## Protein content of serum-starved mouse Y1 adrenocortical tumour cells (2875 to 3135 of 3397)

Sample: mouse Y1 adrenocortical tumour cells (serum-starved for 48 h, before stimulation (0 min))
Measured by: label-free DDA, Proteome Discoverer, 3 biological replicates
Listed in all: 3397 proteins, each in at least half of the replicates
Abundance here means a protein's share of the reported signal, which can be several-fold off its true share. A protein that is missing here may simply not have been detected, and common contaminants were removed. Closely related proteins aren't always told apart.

Hax1 HCLS1-associated protein X-1	5.3 ppm
Arfgef2 Brefeldin A-inhibited guanine nucleotide-exchange protein 2	5.2 ppm
Tmem87a Transmembrane protein 87A	5.2 ppm
Macroh2a2 Core histone macro-H2A.2	5.2 ppm
Pbx1 Pre-B-cell leukemia transcription factor 1	5.2 ppm
Noc4l Nucleolar complex protein 4 homolog	5.2 ppm
Rbfox2 RNA binding protein fox-1 homolog 2	5.2 ppm
Impa2 Inositol monophosphatase 2	5.2 ppm
Leo1 RNA polymerase-associated protein LEO1	5.2 ppm
Tmod1 Tropomodulin-1	5.2 ppm
Nol8 Nucleolar protein 8	5.2 ppm
Vps11 Vacuolar protein sorting-associated protein 11 homolog	5.2 ppm
Atxn2 Ataxin-2	5.1 ppm
Igbp1 Immunoglobulin-binding protein 1	5.1 ppm
Rcor1 REST corepressor 1	5.1 ppm
Utp23 rRNA-processing protein UTP23 homolog	5.1 ppm
Sra1 Steroid receptor RNA activator 1	5.1 ppm
Trabd TraB domain-containing protein	5.1 ppm
Cdr2l Cerebellar degeneration-related protein 2-like	5.1 ppm
Tigar Fructose-2,6-bisphosphatase TIGAR	5 ppm
Slc7a1 High affinity cationic amino acid transporter 1	5 ppm
Ints9 Integrator complex subunit 9	5 ppm
Rab12 Ras-related protein Rab-12	5 ppm
C1ra Complement C1r-A subcomponent	5 ppm
Ppp1r9b Neurabin-2	5 ppm
Triobp TRIO and F-actin-binding protein	5 ppm
Baz1a Bromodomain adjacent to zinc finger domain protein 1A	5 ppm
Sgpp1 Sphingosine-1-phosphate phosphatase 1	5 ppm
Mtor Serine/threonine-protein kinase mTOR	5 ppm
Mtnd1 NADH-ubiquinone oxidoreductase chain 1	5 ppm
Ndufaf7 Protein arginine methyltransferase NDUFAF7, mitochondrial	5 ppm
Tm9sf1 Transmembrane 9 superfamily member 1	4.9 ppm
Trrap Transformation/transcription domain-associated protein	4.9 ppm
Ptprs Receptor-type tyrosine-protein phosphatase S	4.9 ppm
Dnm1l Dynamin-1-like protein	4.9 ppm
Ergic2 Endoplasmic reticulum-Golgi intermediate compartment protein 2	4.9 ppm
Ciao1 Probable cytosolic iron-sulfur protein assembly protein CIAO1	4.9 ppm
Nsun4 5-cytosine rRNA methyltransferase NSUN4	4.9 ppm
Mtpap Poly(A) RNA polymerase, mitochondrial	4.9 ppm
Xylb Xylulose kinase	4.9 ppm
Mrps18a Large ribosomal subunit protein mL66	4.9 ppm
Huwe1 E3 ubiquitin-protein ligase HUWE1	4.9 ppm
Pum1 Pumilio homolog 1	4.9 ppm
Med12 Mediator of RNA polymerase II transcription subunit 12	4.9 ppm
Fsaf1 40S small subunit processome assembly factor 1	4.9 ppm
Polr2h DNA-directed RNA polymerases I, II, and III subunit RPABC3	4.8 ppm
Mfn2 Mitofusin-2	4.8 ppm
Jagn1 Protein jagunal homolog 1	4.8 ppm
Gpx4 Phospholipid hydroperoxide glutathione peroxidase GPX4	4.8 ppm
Adprs ADP-ribosylhydrolase ARH3	4.8 ppm
Aldoc Fructose-bisphosphate aldolase C	4.8 ppm
Oxsm 3-oxoacyl-[acyl-carrier-protein] synthase, mitochondrial	4.8 ppm
Agpat1 1-acyl-sn-glycerol-3-phosphate acyltransferase alpha	4.8 ppm
Rab22a Ras-related protein Rab-22A	4.7 ppm
Ss18 Protein SSXT	4.7 ppm
Gtpbp8 GTP-binding protein 8	4.7 ppm
Obsl1 Obscurin-like protein 1	4.7 ppm
Znf512 Zinc finger protein 512	4.7 ppm
Psme3ip1 PSME3-interacting protein	4.7 ppm
Mxra7 Matrix-remodeling-associated protein 7	4.7 ppm
Rp2 Protein XRP2	4.7 ppm
Ncbp3 Nuclear cap-binding protein subunit 3	4.7 ppm
Cdk13 Cyclin-dependent kinase 13	4.7 ppm
Hdac6 Protein deacetylase HDAC6	4.7 ppm
Ubap2 Ubiquitin-associated protein 2	4.6 ppm
Tagln2 Transgelin-2	4.6 ppm
Usp4 Ubiquitin carboxyl-terminal hydrolase 4	4.6 ppm
Slx9 Ribosome biogenesis protein SLX9 homolog	4.5 ppm
Actr1a Alpha-centractin	4.5 ppm
Chlsn Cholesin	4.5 ppm
Cotl1 Coactosin-like protein	4.5 ppm
Cul4b Cullin-4B	4.5 ppm
Cst3 Cystatin-C	4.5 ppm
Serpinb2 Plasminogen activator inhibitor 2, macrophage	4.5 ppm
Nemf Ribosome quality control complex subunit NEMF	4.5 ppm
Dhfr Dihydrofolate reductase	4.5 ppm
Dnajc14 DnaJ homolog subfamily C member 14	4.5 ppm
Sinhcaf SIN3-HDAC complex-associated factor	4.5 ppm
Rsl24d1 Probable ribosome biogenesis protein RLP24	4.5 ppm
Pepd Xaa-Pro dipeptidase	4.5 ppm
Camk2g Calcium/calmodulin-dependent protein kinase type II subunit gamma	4.4 ppm
Usp47 Ubiquitin carboxyl-terminal hydrolase 47	4.4 ppm
Mtfp1 Mitochondrial fission process protein 1	4.4 ppm
Pex10 Peroxisome biogenesis factor 10	4.3 ppm
Pxn Paxillin	4.3 ppm
Cyp4f3 Cytochrome P450 4F3	4.3 ppm
Stx11 Syntaxin-11	4.3 ppm
Ppp4r3a Serine/threonine-protein phosphatase 4 regulatory subunit 3A	4.3 ppm
Prkca Protein kinase C alpha type	4.3 ppm
Pofut2 GDP-fucose protein O-fucosyltransferase 2	4.3 ppm
Rbm27 RNA-binding protein 27	4.3 ppm
Lig1 DNA ligase 1	4.3 ppm
Timmdc1 Complex I assembly factor TIMMDC1, mitochondrial	4.3 ppm
Mgst1 Microsomal glutathione S-transferase 1	4.3 ppm
Dhx36 ATP-dependent DNA/RNA helicase DHX36	4.3 ppm
Hsd17b7 3-keto-steroid reductase/17-beta-hydroxysteroid dehydrogenase 7	4.3 ppm
Msmo1 Methylsterol monooxygenase 1	4.3 ppm
Babam2 BRISC and BRCA1-A complex member 2	4.2 ppm
Prorp Mitochondrial ribonuclease P catalytic subunit	4.2 ppm
Cds2 Phosphatidate cytidylyltransferase 2	4.2 ppm
Fbxl20 F-box/LRR-repeat protein 20	4.2 ppm
Enah Protein enabled homolog	4.2 ppm
Arfip2 Arfaptin-2	4.2 ppm
Ttc7b Tetratricopeptide repeat protein 7B	4.2 ppm
Tln2 Talin-2	4.2 ppm
Nup210 Nuclear pore membrane glycoprotein 210	4.2 ppm
Vps33a Vacuolar protein sorting-associated protein 33A	4.1 ppm
Abcf3 ATP-binding cassette sub-family F member 3	4.1 ppm
Mcub Calcium uniporter regulatory subunit MCUb, mitochondrial	4.1 ppm
Zmiz1 Zinc finger MIZ domain-containing protein 1	4.1 ppm
Iap IgE-binding protein	4.1 ppm
Usp19 Ubiquitin carboxyl-terminal hydrolase 19	4.1 ppm
Htt Huntingtin	4.1 ppm
Pacsin3 Protein kinase C and casein kinase II substrate protein 3	4.1 ppm
Sirt5 NAD-dependent protein deacylase sirtuin-5, mitochondrial	4.1 ppm
Itfg1 T-cell immunomodulatory protein	4.1 ppm
Ptpn11 Tyrosine-protein phosphatase non-receptor type 11	4.1 ppm
Ubxn7 UBX domain-containing protein 7	4.1 ppm
Syne3 Nesprin-3	4.1 ppm
Heatr3 HEAT repeat-containing protein 3	4 ppm
Lipt1 Lipoyl amidotransferase LIPT1, mitochondrial	4 ppm
Ca2 Carbonic anhydrase 2	4 ppm
Rab8b Ras-related protein Rab-8B	4 ppm
Tjp2 Tight junction protein 2	4 ppm
Mta3 Metastasis-associated protein MTA3	4 ppm
St7 Suppressor of tumorigenicity 7 protein	4 ppm
Uqcc5 Ubiquinol-cytochrome c reductase complex assembly factor 5	4 ppm
Rcc1l RCC1-like G exchanging factor-like protein	3.9 ppm
Pgpep1 Pyroglutamyl-peptidase 1	3.9 ppm
Lrrc1 Leucine-rich repeat-containing protein 1	3.9 ppm
Washc4 WASH complex subunit 4	3.9 ppm
Zmym4 Zinc finger MYM-type protein 4	3.9 ppm
Gnl2 Nucleolar GTP-binding protein 2	3.9 ppm
Ppwd1 Peptidylprolyl isomerase domain and WD repeat-containing protein 1	3.9 ppm
Mrpl20 Large ribosomal subunit protein bL20m	3.9 ppm
Cetn2 Centrin-2	3.9 ppm
Slc25a36 Solute carrier family 25 member 36	3.9 ppm
Wtap Pre-mRNA-splicing regulator WTAP	3.9 ppm
Rab3d Ras-related protein Rab-3D	3.8 ppm
Tubg1 Tubulin gamma-1 chain	3.8 ppm
S100a13 Protein S100-A13	3.8 ppm
Gsk3b Glycogen synthase kinase-3 beta	3.8 ppm
Vps25 Vacuolar protein-sorting-associated protein 25	3.8 ppm
Map2k4 Dual specificity mitogen-activated protein kinase kinase 4	3.8 ppm
Clcc1 Chloride channel CLIC-like protein 1	3.8 ppm
Snx4 Sorting nexin-4	3.7 ppm
Arhgef2 Rho guanine nucleotide exchange factor 2	3.7 ppm
Cab39 Calcium-binding protein 39	3.7 ppm
Orc4 Origin recognition complex subunit 4	3.7 ppm
Rbm22 Pre-mRNA-splicing factor RBM22	3.7 ppm
Efl1 Elongation factor-like GTPase 1	3.7 ppm
Foxk1 Forkhead box protein K1	3.7 ppm
Ifi204 Interferon-activable protein 204	3.7 ppm
Smyd5 Protein-lysine N-trimethyltransferase SMYD5	3.7 ppm
Sap30l Histone deacetylase complex subunit SAP30L	3.7 ppm
Ddx49 Probable ATP-dependent RNA helicase DDX49	3.6 ppm
Rgl3 Ral guanine nucleotide dissociation stimulator-like 3	3.6 ppm
Cacna1a Voltage-dependent P/Q-type calcium channel subunit alpha-1A	3.6 ppm
Wasf2 Actin-binding protein WASF2	3.6 ppm
Wrnip1 ATPase WRNIP1	3.6 ppm
Znf629 Zinc finger protein 629	3.6 ppm
Setd3 Actin-histidine N-methyltransferase	3.6 ppm
Mmaa Methylmalonic aciduria type A homolog, mitochondrial	3.6 ppm
Atp9a Probable phospholipid-transporting ATPase IIA	3.6 ppm
Fastkd2 FAST kinase domain-containing protein 2, mitochondrial	3.5 ppm
Sipa1 Signal-induced proliferation-associated protein 1	3.5 ppm
Epn1 Epsin-1	3.5 ppm
Poglut2 Protein O-glucosyltransferase 2	3.5 ppm
Anapc5 Anaphase-promoting complex subunit 5	3.5 ppm
Dnajb12 DnaJ homolog subfamily B member 12	3.5 ppm
Nfic Nuclear factor 1 C-type	3.5 ppm
Srfbp1 Serum response factor-binding protein 1	3.5 ppm
Ttn Titin	3.5 ppm
Mvk Mevalonate kinase	3.5 ppm
Iws1 Protein IWS1 homolog	3.5 ppm
Vps36 Vacuolar protein-sorting-associated protein 36	3.5 ppm
Col1a1 Collagen alpha-1(I) chain	3.5 ppm
Phldb1 Pleckstrin homology-like domain family B member 1	3.4 ppm
Nae1 NEDD8-activating enzyme E1 regulatory subunit	3.4 ppm
Tmem230 Transmembrane protein 230	3.4 ppm
Git1 ARF GTPase-activating protein GIT1	3.4 ppm
Morf4l1 Mortality factor 4-like protein 1	3.4 ppm
Ccdc90b Coiled-coil domain-containing protein 90B, mitochondrial	3.4 ppm
Ints11 Integrator complex subunit 11	3.4 ppm
Smc6 Structural maintenance of chromosomes protein 6	3.4 ppm
Prune2 Protein prune homolog 2	3.4 ppm
Ostf1 Osteoclast-stimulating factor 1	3.4 ppm
Chd5 Chromodomain-helicase-DNA-binding protein 5	3.4 ppm
Naaa N-acylethanolamine-hydrolyzing acid amidase	3.4 ppm
Grcc10 Protein C10	3.3 ppm
Ston1 Stonin-1	3.3 ppm
Trex1 Three-prime repair exonuclease 1	3.3 ppm
Abca3 Phospholipid-transporting ATPase ABCA3	3.3 ppm
Dcxr L-xylulose reductase	3.3 ppm
Ccs Copper chaperone for superoxide dismutase	3.3 ppm
Mob1b MOB kinase activator 1B	3.3 ppm
Fkbp11 Peptidyl-prolyl cis-trans isomerase FKBP11	3.3 ppm
Srp14 Signal recognition particle 14 kDa protein	3.3 ppm
Uba52 Ubiquitin-ribosomal protein eL40 fusion protein	3.3 ppm
Osbpl5 Oxysterol-binding protein-related protein 5	3.2 ppm
Cd151 CD151 antigen	3.2 ppm
Smarca1 SWI/SNF-related matrix-associated actin-dependent regulator of chromatin subfamily A member 1	3.2 ppm
Anapc4 Anaphase-promoting complex subunit 4	3.2 ppm
Ppie Peptidyl-prolyl cis-trans isomerase E	3.2 ppm
Tradd Tumor necrosis factor receptor type 1-associated DEATH domain protein	3.2 ppm
Wasl Actin nucleation-promoting factor WASL	3.2 ppm
Abitram Protein Abitram	3.2 ppm
Vkorc1l1 Vitamin K epoxide reductase complex subunit 1-like protein 1	3.2 ppm
Chmp6 Charged multivesicular body protein 6	3.1 ppm
Pptc7 Protein phosphatase PTC7 homolog	3.1 ppm
Ogfr Opioid growth factor receptor	3.1 ppm
Eml4 Echinoderm microtubule-associated protein-like 4	3.1 ppm
Aspscr1 Tether containing UBX domain for GLUT4	3.1 ppm
Nudt1 Oxidized purine nucleoside triphosphate hydrolase	3.1 ppm
Aak1 AP2-associated protein kinase 1	3.1 ppm
Ormdl3 ORM1-like protein 3	3.1 ppm
Coa8 Cytochrome c oxidase assembly factor 8	3.1 ppm
Uba5 Ubiquitin-like modifier-activating enzyme 5	3.1 ppm
Kcmf1 E3 ubiquitin-protein ligase KCMF1	3.1 ppm
Ank2 Ankyrin-2	3.1 ppm
Abcd1 ATP-binding cassette sub-family D member 1	3.1 ppm
Atg5 Autophagy protein 5	3 ppm
Mrm3 rRNA methyltransferase 3, mitochondrial	3 ppm
Pak3 Serine/threonine-protein kinase PAK 3	3 ppm
Rbm12 RNA-binding protein 12	3 ppm
Riox2 Ribosomal oxygenase 2	3 ppm
Spout1 28S rRNA (uridine-N(3))-methyltransferase	3 ppm
Usp15 Ubiquitin carboxyl-terminal hydrolase 15	3 ppm
Phf14 PHD finger protein 14	3 ppm
Star Steroidogenic acute regulatory protein, mitochondrial	3 ppm
Adgrl2 Adhesion G protein-coupled receptor L2	3 ppm
Prkar1b cAMP-dependent protein kinase type I-beta regulatory subunit	2.9 ppm
Bmi1 Polycomb complex protein BMI-1	2.9 ppm
Sbno1 Protein strawberry notch homolog 1	2.9 ppm
Clasp1 CLIP-associating protein 1	2.9 ppm
Pla2r1 Secretory phospholipase A2 receptor	2.9 ppm
Gorab RAB6-interacting golgin	2.9 ppm
Ptbp3 Polypyrimidine tract-binding protein 3	2.9 ppm
Trim33 E3 ubiquitin-protein ligase TRIM33	2.9 ppm
Rpp38 Ribonuclease P protein subunit p38	2.9 ppm
Micu2 Calcium uptake protein 2, mitochondrial	2.9 ppm
Vps18 Vacuolar protein sorting-associated protein 18 homolog	2.9 ppm
Gorasp1 Golgi reassembly-stacking protein 1	2.9 ppm
Acot1 Acyl-coenzyme A thioesterase 1	2.9 ppm
Mgat1 Alpha-1,3-mannosyl-glycoprotein 2-beta-N-acetylglucosaminyltransferase	2.8 ppm
Pik3r4 Phosphoinositide 3-kinase regulatory subunit 4	2.8 ppm
Cpd Carboxypeptidase D	2.8 ppm
Trmt2a tRNA (uracil-5-)-methyltransferase homolog A	2.8 ppm
Xxylt1 Xyloside xylosyltransferase 1	2.8 ppm
Vma12 Vacuolar ATPase assembly protein VMA12	2.8 ppm
Rnf185 E3 ubiquitin-protein ligase RNF185	2.8 ppm
Arhgap42 Rho GTPase-activating protein 42	2.8 ppm
Smc4 Structural maintenance of chromosomes protein 4	2.8 ppm
Pwp1 Periodic tryptophan protein 1 homolog	2.8 ppm
Mfsd1 Lysosomal dipeptide transporter MFSD1	2.8 ppm
Hmg20a High mobility group protein 20A	2.8 ppm
Pdcd10 Programmed cell death protein 10	2.8 ppm
Msto1 Protein misato homolog 1	2.8 ppm
Ninj1 Ninjurin-1	2.7 ppm
RO60 RNA-binding protein Ro60	2.7 ppm
Ctdsp1 Carboxy-terminal domain RNA polymerase II polypeptide A small phosphatase 1	2.7 ppm